== Effect of 3% ethanol on Bacillus subtilis PY79 lacking all stressosome components (clean rsbRA-rsbS deletion) (1 to 453 of 907) ==

A Bacillus subtilis PY79 strain lacking the RsbR paralogs, RsbS, YtvA and RsbP, with rsbRA-rsbS removed as a clean deletion, was exposed to 3% ethanol for 60 minutes and compared with untreated cells. Without the stressosome, the usual route by which ethanol releases the kinase RsbT to activate sigma-B is gone, yet sigma-B-dependent proteins were still strongly induced, contrary to the usual account that the stressosome is required for this response.

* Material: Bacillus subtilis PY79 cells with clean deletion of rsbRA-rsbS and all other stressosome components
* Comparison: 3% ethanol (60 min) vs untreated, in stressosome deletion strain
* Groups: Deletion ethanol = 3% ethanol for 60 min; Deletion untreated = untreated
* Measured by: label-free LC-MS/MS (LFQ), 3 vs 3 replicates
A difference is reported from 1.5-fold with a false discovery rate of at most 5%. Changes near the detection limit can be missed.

Of 1647 proteins compared, 509 were higher and 398 lower in “Deletion ethanol” than in “Deletion untreated”.

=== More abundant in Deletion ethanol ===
gene	protein	factor	replicates_agreeing
gsiB	Glucose starvation-inducible protein B	140-fold	3/3
yjbC	Putative acetyltransferase YjbC	130-fold	3/3
ylbP	Uncharacterized N-acetyltransferase YlbP	81-fold	3/3
acsA	Acetyl-coenzyme A synthetase	49-fold	3/3
yxiE	Universal stress protein YxiE	41-fold	3/3
ywcH	Uncharacterized protein YwcH	37-fold	3/3
oxdC	Oxalate decarboxylase OxdC	36-fold	3/3
ywrF	Uncharacterized protein YwrF	32-fold	3/3
yjzH	Uncharacterized protein YjzH	27-fold	3/3
spoVS	Stage V sporulation protein S	27-fold	3/3
pbpE	Penicillin-binding protein 4*	24-fold	3/3
ytzB	Uncharacterized protein YtzB	19-fold	3/3
nadK2	NAD kinase 2	19-fold	3/3
padC	Phenolic acid decarboxylase PadC	19-fold	3/3
yhfF	Uncharacterized protein YhfF	19-fold	3/3
ykvS	Uncharacterized protein YkvS	19-fold	3/3
yfhM	AB hydrolase superfamily protein YfhM	19-fold	3/3
yvyD	Ribosome hibernation promotion factor	15-fold	3/3
groES	Co-chaperonin GroES	15-fold	3/3
yukJ	Uncharacterized protein YukJ	14-fold	3/3
liaH	Protein LiaH	14-fold	3/3
yjcH	Uncharacterized protein YjcH	12-fold	3/3
gabD	Succinate-semialdehyde dehydrogenase [NADP(+)]	11-fold	3/3
yfmJ	Putative NADP-dependent oxidoreductase YfmJ	11-fold	3/3
floT	Flotillin-like protein FloT	10-fold	3/3
yceC	Stress response protein SCP2	10-fold	3/3
nfrA1	FMN reductase (NADPH)	10-fold	3/3
mcsA	Protein-arginine kinase activator protein	10-fold	3/3
yuaE	Uncharacterized protein YuaE	9.7-fold	3/3
ytkK	Putative oxidoreductase YtkK	9.4-fold	3/3
citB	Aconitate hydratase A	9.3-fold	3/3
mcsB	Protein-arginine kinase	9.3-fold	3/3
citZ	Citrate synthase 2	9-fold	3/3
spo0M	Sporulation-control protein spo0M	9-fold	3/3
nrgB	Nitrogen regulatory PII-like protein	8.7-fold	3/3
yqkE	Uncharacterized protein YqkE	8.7-fold	3/3
yhfK	Uncharacterized sugar epimerase YhfK	8.7-fold	3/3
spx	Global transcriptional regulator Spx	8.4-fold	3/3
hmoB	Heme-degrading monooxygenase HmoB	8.4-fold	3/3
ypiB	UPF0302 protein YpiB	8.3-fold	3/3
yhfP	Putative quinone oxidoreductase YhfP	8.3-fold	3/3
ydjO	Uncharacterized protein YdjO	8.2-fold	3/3
ohrB	Organic hydroperoxide resistance protein OhrB	8.2-fold	3/3
yteJ	Uncharacterized membrane protein YteJ	8.2-fold	3/3
ytmB	Uncharacterized protein YtmB	8.1-fold	3/3
yhfE	Putative aminopeptidase YhfE	8-fold	3/3
yrzL	UPF0297 protein YrzL	7.9-fold	3/3
nfeD1	Membrane protein NfeD1b	7.9-fold	3/3
yxjI	Uncharacterized protein YxjI	7.9-fold	3/3
dltE	Uncharacterized oxidoreductase DltE	7.8-fold	3/3
yisK	Oxaloacetate tautomerase YisK	7.8-fold	3/3
msrA	Peptide methionine sulfoxide reductase MsrA	7.4-fold	3/3
ytkL	UPF0173 metal-dependent hydrolase YtkL	7.4-fold	3/3
yitW	Fe-S protein maturation auxiliary factor YitW	7.3-fold	3/3
tpx	Thiol peroxidase	7.3-fold	3/3
ydjF	Phage shock protein A homolog	7.2-fold	3/3
yceE	Uncharacterized protein YceE	7.2-fold	3/3
yhxA	Uncharacterized aminotransferase YhxA	7.1-fold	3/3
katA	Vegetative catalase	7.1-fold	3/3
iolS	Aldo-keto reductase IolS	7-fold	3/3
clpC	Negative regulator of genetic competence ClpC/MecB	6.5-fold	3/3
mrgA	Metalloregulation DNA-binding stress protein	6.4-fold	3/3
yhaH	Uncharacterized membrane protein YhaH	6.4-fold	3/3
yneT	Uncharacterized protein YneT	6.3-fold	3/3
yjbI	Group 2 truncated hemoglobin YjbI	6.2-fold	3/3
ytpA	Phospholipase YtpA	6.1-fold	3/3
ywaC	GTP pyrophosphokinase YwaC	6-fold	3/3
yaaN	Uncharacterized protein YaaN	6-fold	3/3
salA	Iron-sulfur cluster carrier protein	5.9-fold	3/3
bacG	NADPH-dependent reductase BacG	5.7-fold	3/3
gspA	General stress protein A	5.7-fold	3/3
pepF	Oligopeptidase PepF	5.7-fold	3/3
ykoM	Uncharacterized HTH-type transcriptional regulator YkoM	5.7-fold	3/3
yraA	Putative cysteine protease YraA	5.6-fold	3/3
yqiS	Probable phosphate butyryltransferase	5.5-fold	3/3
yvyI	Putative mannose-6-phosphate isomerase YvyI	5.5-fold	3/3
ctc	General stress protein Ctc	5.5-fold	3/3
yqkF	Uncharacterized oxidoreductase YqkF	5.4-fold	3/3
ydbS	UPF0699 transmembrane protein YdbS	5.4-fold	3/3
buk	Probable butyrate kinase	5.3-fold	3/3
yceD	General stress protein 16U	5.2-fold	3/3
ylaL	Uncharacterized protein YlaL	5.2-fold	3/3
ydbT	UPF0699 transmembrane protein YdbT	5.1-fold	3/3
yvgN	Glyoxal reductase	5.1-fold	3/3
icd	Isocitrate dehydrogenase [NADP]	5-fold	3/3
yfhJ	Uncharacterized protein YfhJ	5-fold	2/2
pepT	Peptidase T	4.9-fold	3/3
msrB	Peptide methionine sulfoxide reductase MsrB	4.8-fold	3/3
iolW	scyllo-inositol 2-dehydrogenase (NADP(+)) IolW	4.8-fold	3/3
galM	Aldose 1-epimerase	4.8-fold	3/3
crh	HPr-like protein Crh	4.7-fold	3/3
mecA	Adapter protein MecA 1	4.7-fold	3/3
yueH	Uncharacterized protein YueH	4.7-fold	3/3
ytwF	Putative sulfurtransferase YtwF	4.6-fold	3/3
rpmE2	Large ribosomal subunit protein bL31B	4.5-fold	3/3
sucC	Succinate--CoA ligase [ADP-forming] subunit beta	4.5-fold	3/3
yuxL	Uncharacterized peptidase YuxL	4.5-fold	3/3
yusU	Uncharacterized protein YusU	4.5-fold	3/3
yyzM	Uncharacterized protein YyzM	4.5-fold	3/3
groEL	Chaperonin GroEL	4.4-fold	3/3
yozE	UPF0346 protein YozE	4.4-fold	3/3
yeaA	Uncharacterized protein YeaA	4.4-fold	3/3
sodA	Superoxide dismutase [Mn]	4.4-fold	3/3
ypzJ	Uncharacterized protein YpzJ	4.4-fold	3/3
ydjG	Uncharacterized protein YdjG	4.4-fold	3/3
azr	FMN-dependent NADPH-azoreductase	4.3-fold	3/3
yhcX	Probable hydrolase YhcX	4.3-fold	3/3
ysdC	Putative aminopeptidase YsdC	4.3-fold	3/3
yuzD	Putative disulfide oxidoreductase YuzD	4.2-fold	3/3
flgM	Negative regulator of flagellin synthesis	4.2-fold	3/3
pgl	6-phosphogluconolactonase	4.2-fold	3/3
rapB	Response regulator aspartate phosphatase B	4.1-fold	3/3
yjcG	Putative phosphoesterase YjcG	4.1-fold	3/3
trxA	Thioredoxin	4.1-fold	3/3
odhB	Dihydrolipoyllysine-residue succinyltransferase component of 2-oxoglutarate dehydrogenase complex	4-fold	3/3
ydcI	Uncharacterized protein YdcI	4-fold	3/3
ilvA	L-threonine dehydratase biosynthetic IlvA	4-fold	3/3
mdh	Malate dehydrogenase	4-fold	3/3
fbp	Fructose-1,6-bisphosphatase class 3	4-fold	3/3
ygaC	Nucleoside triphosphate/diphosphate phosphatase	4-fold	3/3
yqhT	Uncharacterized peptidase YqhT	4-fold	3/3
yknY	Uncharacterized ABC transporter ATP-binding protein YknY	3.9-fold	3/3
leuB	3-isopropylmalate dehydrogenase	3.9-fold	3/3
yugJ	Probable NADH-dependent butanol dehydrogenase 1	3.9-fold	3/3
ywhA	Uncharacterized HTH-type transcriptional regulator YwhA	3.9-fold	3/3
pdhI	Pyruvate dehydrogenase inhibitor	3.8-fold	3/3
rapG	Regulatory protein RapG	3.8-fold	3/3
ypfD	Small ribosomal subunit protein bS1 homolog	3.8-fold	3/3
hit	Protein hit	3.8-fold	3/3
yqhS	3-dehydroquinate dehydratase	3.7-fold	3/3
spoVG	Putative septation protein SpoVG	3.6-fold	3/3
odhA	2-oxoglutarate dehydrogenase E1 component	3.6-fold	3/3
ypjQ	Uncharacterized protein YpjQ	3.6-fold	3/3
ahpC	Alkyl hydroperoxide reductase C	3.6-fold	3/3
yjoA	Uncharacterized protein YjoA	3.6-fold	3/3
ydbP	Thioredoxin-like protein YdbP	3.6-fold	3/3
cspD	Cold shock protein CspD	3.6-fold	3/3
chdC	Coproheme decarboxylase	3.6-fold	3/3
yjoB	Uncharacterized ATPase YjoB	3.6-fold	3/3
ylbA	Uncharacterized protein YlbA	3.6-fold	3/3
hrcA	Heat-inducible transcription repressor HrcA	3.6-fold	3/3
yvlB	Uncharacterized protein YvlB	3.6-fold	3/3
yfjR	Uncharacterized oxidoreductase YfjR	3.6-fold	3/3
sinR	HTH-type transcriptional regulator SinR	3.5-fold	3/3
gpsB	Cell cycle protein GpsB	3.5-fold	3/3
sucD	Succinate--CoA ligase [ADP-forming] subunit alpha	3.5-fold	3/3
bfmBC	Dihydrolipoyl dehydrogenase	3.5-fold	3/3
clpP	ATP-dependent Clp protease proteolytic subunit	3.5-fold	3/3
yqiR	Putative sigma L-dependent transcriptional regulator YqiR	3.5-fold	3/3
yhcW	Putative phosphatase YhcW	3.4-fold	3/3
oppA	Oligopeptide-binding protein OppA	3.3-fold	3/3
dhaS	Putative aldehyde dehydrogenase DhaS	3.3-fold	3/3
rsbV	Anti-sigma-B factor antagonist	3.3-fold	3/3
yqiT	Leucine dehydrogenase	3.3-fold	3/3
ydjP	AB hydrolase superfamily protein YdjP	3.3-fold	3/3
yvaP	Uncharacterized HTH-type transcriptional regulator YvaP	3.3-fold	3/3
htrB	Serine protease Do-like HtrB	3.2-fold	3/3
ydjH	UPF0603 protein YdjH	3.2-fold	3/3
kdgR	HTH-type transcriptional regulator KdgR	3.2-fold	2/2
purT	Formate-dependent phosphoribosylglycinamide formyltransferase	3.2-fold	3/3
yfkJ	Low molecular weight protein-tyrosine-phosphatase YfkJ	3.2-fold	3/3
ythP	Uncharacterized ABC transporter ATP-binding protein YthP	3.2-fold	3/3
ydjI	Uncharacterized protein YdjI	3.2-fold	3/3
darA	Cyclic di-AMP receptor A	3.2-fold	3/3
cobB	NAD-dependent protein deacetylase	3.2-fold	3/3
pnbA	Para-nitrobenzyl esterase	3.2-fold	3/3
yobJ	Uncharacterized protein YobJ	3.2-fold	3/3
ywdI	Uncharacterized protein YwdI	3.2-fold	3/3

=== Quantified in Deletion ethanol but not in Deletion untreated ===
symbol	protein	replicates_detected
ymzA	Uncharacterized protein YmzA	3/3
ytzE	Uncharacterized HTH-type transcriptional regulator YtzE	3/3
ydfA	Putative arsenical pump membrane protein YdfA	3/3
yppF	Uncharacterized protein YppF	3/3
yflT	General stress protein 17M	3/3
racX	Broad specificity amino-acid racemase RacX	3/3
hisB	Imidazoleglycerol-phosphate dehydratase	3/3
yqgV	UPF0045 protein YqgV	3/3
bsdC	Phenolic acid decarboxylase	3/3
ftsW	Probable peptidoglycan glycosyltransferase FtsW	3/3
ydaG	General stress protein 26	3/3
ybyB	Uncharacterized protein YbyB	3/3
yuaI	Uncharacterized N-acetyltransferase YuaI	3/3
lrgB	Antiholin-like protein LrgB	3/3
acyP	Acylphosphatase	3/3
yrzF	Putative serine/threonine-protein kinase YrzF	3/3
sigF	RNA polymerase sigma-F factor	3/3
cadA	Cadmium, zinc and cobalt-transporting ATPase	3/3
ydbB	Uncharacterized protein YdbB	3/3
yjcQ	Uncharacterized protein YjcQ	3/3
yfiB	Uncharacterized ABC transporter ATP-binding protein YfiB	3/3
hisG	ATP phosphoribosyltransferase	3/3
yhdT	UPF0053 protein YhdT	3/3
yqjN	Uncharacterized protein YqjN	3/3
hisA	1-(5-phosphoribosyl)-5-[(5-phosphoribosylamino)methylideneamino] imidazole-4-carboxamide isomerase	3/3
iolX	scyllo-inositol 2-dehydrogenase (NAD(+))	3/3
hisZ	ATP phosphoribosyltransferase regulatory subunit	3/3
hisI	Histidine biosynthesis bifunctional protein HisIE	3/3
ywjC	Uncharacterized protein YwjC	3/3
yfnB	Putative HAD-hydrolase YfnB	3/3
ycgJ	Uncharacterized methyltransferase YcgJ	3/3
ypbG	Uncharacterized protein YpbG	3/3
yccK	Uncharacterized oxidoreductase YccK	3/3
yhdN	Aldo-keto reductase YhdN	3/3
ydhI	Uncharacterized protein YdhI	3/3
aadK	Aminoglycoside 6-adenylyltransferase	3/3
yhaI	Uncharacterized protein YhaI	3/3
ywsA	Uncharacterized protein YwsA	3/3
yfhF	Epimerase family protein YfhF	3/3
ysnF	Stress response protein YsnF	3/3
ycsN	Uncharacterized oxidoreductase YcsN	3/3
csaA	Probable chaperone CsaA	3/3
sigO	RNA polymerase sigma factor SigO	3/3
yfiC	Uncharacterized ABC transporter ATP-binding protein YfiC	3/3
yhjH	Uncharacterized HTH-type transcriptional regulator YhjH	3/3
yuxN	Uncharacterized HTH-type transcriptional regulator YuxN	3/3
yfmK	Uncharacterized N-acetyltransferase YfmK	3/3
yhdF	Uncharacterized oxidoreductase YhdF	3/3
ganA	Beta-galactosidase GanA	3/3
sigL	RNA polymerase sigma-54 factor	3/3
nagR	HTH-type transcriptional repressor NagR	3/3
ydaT	Uncharacterized protein YdaT	3/3
katE	Catalase-2	3/3
hisD	Histidinol dehydrogenase	3/3
yumB	NADH dehydrogenase-like protein YumB	3/3
yxlJ	Putative 3-methyladenine DNA glycosylase	3/3
yxaB	General stress protein 30	3/3
yocK	General stress protein 16O	3/3
phoD	Alkaline phosphatase D	3/3
yvrE	Putative sugar lactone lactonase YvrE	3/3
ykgA	Uncharacterized protein YkgA	3/3
nhaX	Stress response protein NhaX	3/3
yjgD	Uncharacterized protein YjgD	3/3

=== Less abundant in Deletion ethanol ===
gene	name	factor	replicates_agreeing
ggaB	Minor teichoic acid biosynthesis protein GgaB	12-fold	3/3
ltaS2	Lipoteichoic acid synthase 2	11-fold	3/3
speH	S-adenosylmethionine decarboxylase proenzyme	9.2-fold	2/2
ugtP	Processive diacylglycerol beta-glucosyltransferase	5.5-fold	3/3
ydiP	Type II methyltransferase M2.BsuMI	4.7-fold	3/3
alsD	Alpha-acetolactate decarboxylase	4.5-fold	3/3
dus1	Probable tRNA-dihydrouridine synthase 1	4.2-fold	3/3
yqeG	Probable phosphatase YqeG	4-fold	3/3
rlmN	Probable dual-specificity RNA methyltransferase RlmN	3.9-fold	3/3
tseB	Probable cell wall elongation regulator TseB	3.6-fold	2/2
glpT	Glycerol-3-phosphate transporter	3.6-fold	3/3
nfo	Probable endonuclease 4	3.5-fold	3/3
ypuI	Uncharacterized protein YpuI	3.4-fold	3/3
ltaS1	Lipoteichoic acid synthase 1	3.3-fold	3/3
atpB	ATP synthase subunit a	3.2-fold	2/2
xpt	Xanthine phosphoribosyltransferase	3.1-fold	3/3
mtlA	PTS system mannitol-specific EIICB component	3.1-fold	3/3
ywgA	Uncharacterized protein YwgA	3.1-fold	3/3
yxkC	Uncharacterized protein YxkC	3-fold	3/3
yueB	ESX secretion system protein YueB	3-fold	3/3
dnmA	DNA methyltransferase A	3-fold	3/3
srfAD	Surfactin synthase thioesterase subunit	2.9-fold	2/2
tagG	Teichoic acid translocation permease protein TagG	2.9-fold	2/2
yfmQ	Uncharacterized protein YfmQ	2.8-fold	3/3
yvaV	Putative HTH-type transcriptional regulator YvaV	2.8-fold	3/3
ptsG	PTS system glucose-specific EIICBA component	2.8-fold	3/3
rpsL	Small ribosomal subunit protein uS12	2.8-fold	3/3
citA	Citrate synthase 1	2.8-fold	3/3
yrvJ	Putative N-acetylmuramoyl-L-alanine amidase YrvJ	2.7-fold	3/3
ygaE	UPF0421 protein YgaE	2.7-fold	3/3
gltT	Proton/sodium-glutamate symport protein	2.7-fold	3/3
trhP1	tRNA hydroxylation protein P1	2.6-fold	3/3
trhO	tRNA uridine(34) hydroxylase	2.6-fold	3/3
mgtE	Magnesium transporter MgtE	2.6-fold	3/3
pbpA	Penicillin-binding protein 2A	2.6-fold	3/3
wapI	Immunity protein WapI	2.6-fold	3/3
yutK	Uncharacterized transporter YutK	2.6-fold	2/2
yqzD	Uncharacterized protein YqzD	2.6-fold	3/3
ywzC	UPF0741 protein YwzC	2.5-fold	3/3
mcpB	Methyl-accepting chemotaxis protein McpB	2.5-fold	3/3
efeM	Iron uptake system component EfeM	2.5-fold	3/3
queD	6-carboxy-5,6,7,8-tetrahydropterin synthase	2.5-fold	3/3
qoxA	Quinol oxidase subunit 2	2.4-fold	3/3
yncF/yosS	Deoxyuridine 5'-triphosphate nucleotidohydrolase YncF	2.4-fold	3/3
fabZ	3-hydroxyacyl-[acyl-carrier-protein] dehydratase FabZ	2.4-fold	3/3
gbsB	Choline dehydrogenase	2.4-fold	3/3
pbuG	Guanine/hypoxanthine permease PbuG	2.4-fold	2/2
mtlD	Mannitol-1-phosphate 5-dehydrogenase	2.4-fold	3/3
ytrF	ABC transporter permease YtrF	2.4-fold	3/3
rpoC	DNA-directed RNA polymerase subunit beta'	2.3-fold	3/3
dltA	D-alanine--D-alanyl carrier protein ligase	2.3-fold	3/3
yukB	ESX secretion system protein YukB	2.3-fold	3/3
atpF	ATP synthase subunit b	2.3-fold	3/3
miaB	tRNA-2-methylthio-N(6)-dimethylallyladenosine synthase	2.3-fold	3/3
mneP	Manganese efflux system protein MneP	2.3-fold	2/2
glmS	Glutamine--fructose-6-phosphate aminotransferase [isomerizing]	2.3-fold	3/3
rplC	Large ribosomal subunit protein uL3	2.3-fold	3/3
nrdF	Ribonucleoside-diphosphate reductase subunit beta	2.2-fold	3/3
mtaB	Threonylcarbamoyladenosine tRNA methylthiotransferase MtaB	2.2-fold	3/3
ymaB	Protein YmaB	2.2-fold	3/3
spoIIIE	DNA translocase SpoIIIE	2.2-fold	3/3
speB	Agmatinase	2.2-fold	3/3
rplF	Large ribosomal subunit protein uL6	2.2-fold	3/3
proI	Pyrroline-5-carboxylate reductase 2	2.2-fold	3/3
yckB	Probable ABC transporter extracellular-binding protein YckB	2.2-fold	3/3
metQ	Methionine-binding lipoprotein MetQ	2.2-fold	3/3
dltD	Protein DltD	2.2-fold	3/3
ydgH	Putative membrane protein YdgH	2.2-fold	2/2
rplP	Large ribosomal subunit protein uL16	2.2-fold	3/3
ftsX	Cell division protein FtsX	2.2-fold	3/3
mutY	Adenine DNA glycosylase	2.2-fold	3/3
pbpD	Penicillin-binding protein 4	2.2-fold	3/3
mtlF	Mannitol-specific phosphotransferase enzyme IIA component	2.1-fold	3/3
fabI	Enoyl-[acyl-carrier-protein] reductase [NADH] FabI	2.1-fold	3/3
ytrB	ABC transporter ATP-binding protein YtrB	2.1-fold	3/3
ydjN	Uncharacterized protein YdjN	2.1-fold	3/3
alsT	Amino-acid carrier protein AlsT	2.1-fold	3/3
mleN	Malate-2H(+)/Na(+)-lactate antiporter	2.1-fold	3/3
yxaF	Uncharacterized HTH-type transcriptional regulator YxaF	2.1-fold	3/3
ywjA	Uncharacterized ABC transporter ATP-binding protein YwjA	2.1-fold	3/3
sul	Dihydropteroate synthase	2.1-fold	3/3
guaA	GMP synthase [glutamine-hydrolyzing]	2.1-fold	3/3
nrdE	Ribonucleoside-diphosphate reductase subunit alpha	2.1-fold	3/3
mcpA	Methyl-accepting chemotaxis protein McpA	2.1-fold	3/3
dacA	D-alanyl-D-alanine carboxypeptidase DacA	2.1-fold	3/3
murAA	UDP-N-acetylglucosamine 1-carboxyvinyltransferase 1	2.1-fold	3/3
yclQ	Petrobactin-binding protein YclQ	2-fold	3/3
rplM	Large ribosomal subunit protein uL13	2-fold	3/3
metK	S-adenosylmethionine synthase	2-fold	3/3
asnB	Asparagine synthetase [glutamine-hydrolyzing] 1	2-fold	3/3
queC	7-cyano-7-deazaguanine synthase	2-fold	3/3
yxiF	Uncharacterized protein YxiF	2-fold	3/3
tcdA	tRNA threonylcarbamoyladenosine dehydratase	2-fold	3/3
ydiO	Type II methyltransferase M1.BsuMI	2-fold	3/3
nupG	Purine nucleoside transport protein NupG	2-fold	2/2
glpK	Glycerol kinase	2-fold	3/3
yfiY	Probable siderophore-binding lipoprotein YfiY	2-fold	3/3
rpsE	Small ribosomal subunit protein uS5	2-fold	3/3
rpsD	Small ribosomal subunit protein uS4	2-fold	3/3
pbpB	Penicillin-binding protein 2B	2-fold	3/3
qoxB	Quinol oxidase subunit 1	2-fold	3/3
murG	UDP-N-acetylglucosamine--N-acetylmuramyl-(pentapeptide) pyrophosphoryl-undecaprenol N-acetylglucosamine transferase	2-fold	3/3
mtlR	Transcriptional regulator MtlR	2-fold	2/2
yfmC	Fe(3+)-citrate-binding protein YfmC	2-fold	3/3
hemZ	Oxygen-independent coproporphyrinogen-III oxidase-like protein HemZ	2-fold	3/3
tagV	Polyisoprenyl-teichoic acid--peptidoglycan teichoic acid transferase TagV	2-fold	3/3
speE	Polyamine aminopropyltransferase	2-fold	3/3
yfkA	Putative protein YfkA	2-fold	3/3
bglA	Aryl-phospho-beta-D-glucosidase BglA	2-fold	3/3
mdtP	Multidrug transporter protein MdtP	2-fold	3/3
ydgK	Uncharacterized MFS-type transporter YdgK	2-fold	3/3
licH	Probable 6-phospho-beta-glucosidase	2-fold	3/3
yjhA	Uncharacterized lipoprotein YjhA	2-fold	3/3
cheA	Chemotaxis protein CheA	2-fold	3/3
rplB	Large ribosomal subunit protein uL2	2-fold	3/3
nusG	Transcription termination/antitermination protein NusG	2-fold	3/3
ecfAB	Energy-coupling factor transporter ATP-binding protein EcfA2	1.9-fold	3/3
rnmV	Ribonuclease M5	1.9-fold	3/3
yqeM	Putative methyltransferase YqeM	1.9-fold	2/2
tagF	Teichoic acid poly(glycerol phosphate) polymerase	1.9-fold	3/3
rplD	Large ribosomal subunit protein uL4	1.9-fold	3/3
murD	UDP-N-acetylmuramoylalanine--D-glutamate ligase	1.9-fold	3/3
plsY	Glycerol-3-phosphate acyltransferase	1.9-fold	3/3
rpsB	Small ribosomal subunit protein uS2	1.9-fold	3/3
lysC	Aspartokinase 2	1.9-fold	3/3
rplE	Large ribosomal subunit protein uL5	1.9-fold	3/3
lysS	Lysine--tRNA ligase	1.9-fold	3/3
dnaN	Beta sliding clamp	1.9-fold	3/3
pyrG	CTP synthase	1.9-fold	3/3
tagH	Teichoic acids export ATP-binding protein TagH	1.9-fold	3/3
flhP	Flagellar hook-basal body complex protein FlhP	1.9-fold	2/2
mreC	Cell shape-determining protein MreC	1.9-fold	3/3
sepF	Cell division protein SepF	1.9-fold	3/3
rpoB	DNA-directed RNA polymerase subunit beta	1.9-fold	3/3
ywnC	Uncharacterized protein YwnC	1.9-fold	2/2
fabHA	Beta-ketoacyl-[acyl-carrier-protein] synthase III 1	1.9-fold	3/3
rplA	Large ribosomal subunit protein uL1	1.9-fold	3/3
yvrC	Uncharacterized ABC transporter substrate-binding lipoprotein YvrC	1.9-fold	3/3
yclP	Petrobactin import ATP-binding protein YclP	1.9-fold	3/3
ypvA	Probable ATP-dependent helicase YpvA	1.9-fold	3/3
cheV	Chemotaxis protein CheV	1.9-fold	3/3
glpP	Glycerol uptake operon antiterminator regulatory protein	1.9-fold	3/3
yobI	Uncharacterized membrane protein YobI	1.9-fold	3/3
opuAC	Glycine betaine-binding protein OpuAC	1.9-fold	3/3
speA	Arginine decarboxylase	1.9-fold	3/3
tagE	Poly(glycerol-phosphate) alpha-glucosyltransferase	1.9-fold	3/3
atpG	ATP synthase gamma chain	1.9-fold	3/3
ycdA	Uncharacterized lipoprotein YcdA	1.9-fold	3/3
ypsC	Putative RNA methyltransferase YpsC	1.9-fold	3/3
fabG	3-oxoacyl-[acyl-carrier-protein] reductase FabG	1.9-fold	3/3
rpsH	Small ribosomal subunit protein uS8	1.9-fold	3/3
ispA	Farnesyl diphosphate synthase	1.8-fold	3/3
fabHB	Beta-ketoacyl-[acyl-carrier-protein] synthase III 2	1.8-fold	3/3
cutI	Copper-binding protein CutI	1.8-fold	3/3
glpD	Aerobic glycerol-3-phosphate dehydrogenase	1.8-fold	3/3
ykrK	Uncharacterized protein YkrK	1.8-fold	3/3
atpH	ATP synthase subunit delta	1.8-fold	3/3
ptsI	Phosphoenolpyruvate-protein phosphotransferase	1.8-fold	3/3
yfmG	Uncharacterized protein YfmG	1.8-fold	3/3
yetN	Uncharacterized protein YetN	1.8-fold	3/3
secY	Protein translocase subunit SecY	1.8-fold	3/3
udk	Uridine kinase	1.8-fold	3/3
accC1	Biotin carboxylase 1	1.8-fold	3/3
cutJ	Copper transport protein CutJ	1.8-fold	3/3
lytT	Sensory transduction protein LytT	1.8-fold	2/2
tcyA	L-cystine-binding protein TcyA	1.8-fold	3/3
nrnA	Bifunctional oligoribonuclease and PAP phosphatase NrnA	1.8-fold	3/3
yhgE	Uncharacterized protein YhgE	1.8-fold	3/3

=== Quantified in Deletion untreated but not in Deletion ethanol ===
gene	protein	replicates_detected
yvrG	Sensor histidine kinase YvrG	3/3
pit	Probable low-affinity inorganic phosphate transporter	3/3
rlmP	23S rRNA (guanosine(2553)-2'-O)-methyltransferase RlmP	3/3
gamA	Glucosamine-6-phosphate deaminase 2	3/3
ywqJ	Toxin YwqJ	3/3
lnrK	Transcriptional regulatory protein LnrK	3/3
ycnB	Uncharacterized MFS-type transporter YcnB	3/3
fliL	Flagellar protein FliL	3/3
metP	Methionine import system permease protein MetP	3/3
ydeM	Uncharacterized protein YdeM	3/3
yocD	Putative carboxypeptidase YocD	3/3
lytA	Membrane-bound protein LytA	3/3
ggaA	Minor teichoic acid biosynthesis protein GgaA	3/3
yqfW	Putative nucleotidase YqfW	3/3
tlpC	Methyl-accepting chemotaxis protein TlpC	3/3
yvsH	Putative arginine/ornithine antiporter	3/3
resC	Cytochrome c biogenesis protein ResC	3/3
yncB	Endonuclease YncB	3/3
ywhC	Putative zinc metalloprotease YwhC	3/3
cpaA	Putative Na(+)/H(+) antiporter YjbQ	3/3
tagB	Teichoic acid glycerol-phosphate primase	3/3
tlpB	Methyl-accepting chemotaxis protein TlpB	3/3
yshE	UPF0719 transmembrane protein YshE	3/3
gmuD	6-phospho-beta-glucosidase GmuD	3/3
gamP	PTS system glucosamine-specific EIICBA component	3/3
yacP	Uncharacterized protein YacP	3/3
ybfK	Carboxylesterase YbfK	3/3
ykyA	Uncharacterized lipoprotein YkyA	3/3
nucA	DNA-entry nuclease	3/3
ktrA	Ktr system potassium uptake protein A	3/3
exoA	Exodeoxyribonuclease	3/3
ybzH	Uncharacterized HTH-type transcriptional regulator YbzH	3/3
mprF	Phosphatidylglycerol lysyltransferase	3/3
ccrZ	Cell cycle regulator CcrZ	3/3
yqbC	Uncharacterized protein YqbC	3/3
yjcD	Putative ATP-dependent DNA helicase YjcD	3/3
clsA	Major cardiolipin synthase ClsA	3/3
yddR	UPF0173 protein YddR	3/3
yfhO	Uncharacterized protein YfhO	3/3
yqjA	Uncharacterized protein YqjA	3/3
ytlP	RNA 2',3'-cyclic phosphodiesterase	3/3
ycgE	Uncharacterized HTH-type transcriptional regulator YcgE	3/3
yhgD	Uncharacterized HTH-type transcriptional regulator YhgD	3/3
ycgL	Uncharacterized protein YcgL	3/3
lrpA	HTH-type transcriptional regulator LrpA	3/3
malK	Sensor histidine kinase MalK	3/3
ytrA	HTH-type transcriptional repressor YtrA	3/3
tenA	Aminopyrimidine aminohydrolase	3/3
ycgQ	UPF0703 protein YcgQ	3/3
yvaF	Uncharacterized HTH-type transcriptional regulator YvaF	3/3
ytxE	Uncharacterized protein YtxE	3/3
rfbB	dTDP-glucose 4,6-dehydratase	3/3
albC	Putative ABC transporter ATP-binding protein AlbC	3/3
yueF	Putative transport protein YueF	3/3

Sigma-B-dependent proteins such as GsiB, YjbC, YxiE, Ctc and the ribosome hibernation factor YvyD still rise with ethanol in this strain, alongside cell-envelope stress proteins such as LiaH and the flotillins FloT and FloA. Lipoteichoic acid synthases LtaS1 and LtaS2 and the minor teichoic acid enzyme GgaB fall.